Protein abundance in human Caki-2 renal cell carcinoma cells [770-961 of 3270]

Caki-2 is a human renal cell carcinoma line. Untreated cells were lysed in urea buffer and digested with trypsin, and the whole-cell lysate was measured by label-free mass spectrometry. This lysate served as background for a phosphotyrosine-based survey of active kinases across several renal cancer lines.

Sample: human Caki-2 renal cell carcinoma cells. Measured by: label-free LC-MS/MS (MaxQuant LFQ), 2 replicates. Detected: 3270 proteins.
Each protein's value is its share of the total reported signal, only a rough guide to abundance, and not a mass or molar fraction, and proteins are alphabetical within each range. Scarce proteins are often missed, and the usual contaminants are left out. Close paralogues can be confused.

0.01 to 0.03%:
ACAA2; ACIN1; ACP1; ACSL1/ACSL5; ACTL6A/ACTL6B; AHSA1; AIFM1; AIMP2; AK2; AK4; ANP32B; AP2M1; APRT; ARL3; ARPC3; ASPH; ATL3; ATOX1; ATP5PD.
ATP6V1A; ATXN2L; BAG3; BAG6; BANF1; BLVRA; BRIX1; CAPN1; CAT; CBR3; CCAR2; CD59; CDC37; CFL2; CHORDC1; CNBP; CNN2; CNN3; CORO1B.
COX5B; CPNE1; CTNND1; CYB5B; CYFIP1; CYP4F11/CYP4F3/CYP4F2/…; DCTPP1; DDX19A/DDX25; DDX42; DNAJB1; DUT; DYNC1I2; DYNLRB1/DYNLRB2; EGFR/ERBB4/ERBB2; EIF3G; EIF3H; EIF4G2; EML4; ERO1A.
ERP29; ESYT1; ETFA; ETFB; FEN1; FKBP10; FTH1; FTSJ3; FUBP3; GALM; GBE1; GNB2; GRPEL1; GTF2I/GTF2IRD2/GTF2IRD2B; HAT1; HEBP1; HK2/HK3; HM13; HNRNPH3.
HNRNPUL2; HPCAL1/HPCA; HSD17B4; IL18; ILK; KLC1; KPNA4; KYNU; LMAN1; LRRFIP1; MANF; MAP2K1; MAPK1; METAP1; MGST3; MRI1; MRPL12; MYH14; NANS.
NAP1L4; NDUFA5; NDUFS1; NFKB2; NIBAN1/RAPGEFL1; NIBAN2; NMT1; NOP2; NOSIP; NSUN2; NUP155; NUP93; P4HA1; PAWR; PCMT1; PDCD5; PDHB; PDLIM5; PES1.
PFDN2; PFDN5; PFKL; PGP; PGRMC1; PPP1CB; PPP5C; PSMB4; PSMB6; PSMB7; PSMD14; PSMD8; PSMD9; PSPC1; PSPH; RAB5C/RAB5B; RAE1; RBM8A; RCC1.
RDH10; RPA1; RPL36AL/RPL36A; RPL39P5/RPL39; RPS29; S100A16; SAFB2; SAR1A; SARS1; SEC24C; SFXN1; SHMT1; SLC25A6; SLC7A5/SLC7A7; SMC3; SMS; SNRPD1; SNX2; SORD.
SPATS2L; SPP1; SRP9; SRRT; SRSF2/SRSF8; SRSF9; SRXN1; STAT3; STAU1; SULT1A1/SULT1A2; SULT1A4/SULT1A3; SUMO1; TBL1XR1/TBL1X/TBL1Y; TFG; TJP1; TJP2; TMED10; TMOD3/TMOD1; TMX1.
TOMM40; TOP1; TOP2A; TPM1; TRA2B; TRIP6; TSN; TTC1; TWF2; TYMS; U2AF1/U2AF1L4; U2SURP; UBAP2L; UBE2C; UBE2M; UGP2; UQCRC2; VASP; VPS35.
XRN2; ZC3HAV1.